## Xenopus tropicalis Serine (or cysteine) proteinase inhibitor, clade A, member 3K (serpina3k)

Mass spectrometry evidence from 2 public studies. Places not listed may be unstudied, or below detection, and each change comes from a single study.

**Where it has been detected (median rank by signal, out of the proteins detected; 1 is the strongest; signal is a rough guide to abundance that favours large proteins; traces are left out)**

embryo — rank 590 of 1900 (1 study)
toe tip with claw — rank 1100 of 2100 (1 study)
toe tip — rank 1200 of 2300 (1 study)
back skin — rank 1300 of 2100 (1 study)